Card6 – Caspase recruitment domain family, member 6, Rattus norvegicus

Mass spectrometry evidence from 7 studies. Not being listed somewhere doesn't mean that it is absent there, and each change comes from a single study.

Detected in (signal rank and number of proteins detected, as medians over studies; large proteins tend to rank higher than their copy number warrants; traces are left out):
  liver [rank 2700 of 5200 (2 studies, 810 to 4700)]
  prostate [rank 2600 of 3900 (1 study)]
  NR8383 cells [rank 3300 of 6000 (1 study)]
  cultured neuronal cells [rank 3600 of 6300 (1 study)]
  cardiomyocytes [rank 3700 of 5500 (1 study)]
  heart [rank 4500 of 6500 (2 studies, 4400 to 4500)]